== PRADC1 Protease-associated domain-containing protein 1, Homo sapiens [Q9BSG0] ==

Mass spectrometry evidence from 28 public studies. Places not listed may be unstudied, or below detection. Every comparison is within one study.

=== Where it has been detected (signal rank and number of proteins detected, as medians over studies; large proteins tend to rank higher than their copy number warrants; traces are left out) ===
aqueous humor; no. 730 of 1500 (2 studies, 610 to 860)
LNCaP cells; no. 4500 of 8800 (1 study)
HAP1 cells; no. 4200 of 7100 (1 study)
HMC3 cells; no. 4500 of 8100 (2 studies, 4100 to 4900)
PC-3 cells; no. 4800 of 7700 (2 studies, 4200 to 5400)
NCI-H660 cells; no. 5300 of 9500 (1 study)
colon organoids; no. 4700 of 6800 (1 study)
colon goblet cells; no. 4700 of 6800 (1 study)
iPSC-derived macrophages; no. 5700 of 9100 (1 study)

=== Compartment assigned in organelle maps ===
mitochondrion (UniProt gives secreted); NCI-H1568 cells, SGBS adipocytes

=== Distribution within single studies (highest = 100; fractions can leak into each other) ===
prostate cancer cell lines 100, central nervous system cancer cell lines 60, haematopoietic and lymphoid cancer cell lines 54, bone cancer cell lines 48, down to pleura cancer cell lines 21
MCF7 cells 100, HCC1569 cells 77, HCC70 cells 67, LCC2 cells 62, down to HCC1187 cells 43
HCC1419 cells 100, MDA-MB-157 cells 67, MCF7 cells 64, T47D cells 58, down to BT-20 cells 26
MDA-MB-453 cells 100, HCC2157 cells 61, HCC1599 cells 50, SUM185PE cells 49, down to MDA-MB-231 cells 38
A3 cells 100, MOLT-16 cells 99, MOLT-17 cells 94, Kasumi-10 cells 94, down to ALL-PO cells 35

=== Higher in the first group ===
human HEK293T cells; chronic heat stress 39 °C for 4 days vs 37 °C, Hsp90β knockout: 1.5× (n=3)
human HL-60 acute myeloid leukemia cells; venetoclax-azacitidine resistant subline vs parental: 2.2× (n=4)
human iPSC-derived endothelial cells vs human induced pluripotent stem cells; iPSC-derived endothelial cells (day 21) vs undifferentiated iPSCs: 2.7× (n=3)
human Ff-I01 iPSCs differentiated into hepatocyte-like cells in 2D culture; day 7 of differentiation vs day 0 iPSCs: 2.7× (n=3)
human Ff-I01 iPSCs differentiated into hepatocyte-like cells in 2D culture; day 9 of differentiation vs day 0 iPSCs: 3.7× (n=3)
human Ff-I01 iPSCs differentiated into hepatocyte-like cells in 2D culture; day 11 of differentiation vs day 0 iPSCs: 4.3× (n=3)
human Ff-I01 iPSCs differentiated into hepatocyte-like cells in 2D culture; day 13 of differentiation vs day 0 iPSCs: 7.4× (n=3); this study has 2 more such comparisons
in vitro differentiated human SGBS adipocytes; rosiglitazone vs DMSO (8 days): 1.5× (n=3)
in vitro differentiated human SGBS adipocytes; 10 µM TBBPS vs DMSO (8 days): 2× (n=4)
in vitro differentiated human SGBS adipocytes; 10 µM TCBPS vs DMSO (8 days): 2.1× (n=4)

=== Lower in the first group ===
human A549 lung epithelial cells carrying an ISG15-promoter Renilla reporter (AIR cells); IFN-beta deltaS13 10x vs mock: 1.8× (n=3)
human Huh7 hepatoma cells; 10 mM FAC with copper vs untreated: 1.6× (n=4)
proliferative early-passage human IMR90 lung fibroblasts; DMAG-17 (3 days) vs untreated: 1.9× (n=3)
proliferative early-passage human IMR90 lung fibroblasts; serum starvation (0.01% FBS, 1 day) vs complete medium: 2.4× (n=3)
human induced pluripotent stem cells 201B7 vs human dermal fibroblasts HDF1388 in culture; iPSC 201B7 vs parental dermal fibroblasts: 2× (n=3)
human NCI-H1944 lung adenocarcinoma cells; IFN-γ (24 h) vs no IFN-γ, both with PTP4A1 siRNA: 1.4× (n=3)
human NCI-H1944 lung adenocarcinoma cells; IFN-γ (48 h) vs no IFN-γ, both with PTP4A1 siRNA: 2× (n=3)
human PC3 cells; compound T (48 h) vs DMSO: 3.7× (n=3)
in vitro differentiated human SGBS adipocytes; 10 µM TBBPA vs DMSO (8 days): 1.7× (n=4)
human SW1222 colorectal cancer cells; hypoxia vs normoxia, both at pH 6.4: 1.8× (n=3)
human SW1222 colorectal cancer cells; acidic pH 6.4 vs pH 7.4, both in hypoxia: 2.1× (n=3)

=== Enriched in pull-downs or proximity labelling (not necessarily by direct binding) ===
anti-Strep pull-downs from human HEK293 Flp-In T-REx cells inducibly expressing SH-tagged bait; SH-SZT2 pull-down (starved) vs SH-GFP pull-down: quantified only in SZT2 starved (n=6)
anti-myc pull-downs from human HEK293T cells; EMC1-myc (Bpa variants) pull-down vs empty vector control: 9.7× (n=4)
streptavidin pull-downs of biotinylated proteins from human HEK293 T-REx cells expressing miniTurboID-V5; PRICKLE2 miniTurboID vs miniTurboID alone: 6.3× (n=5)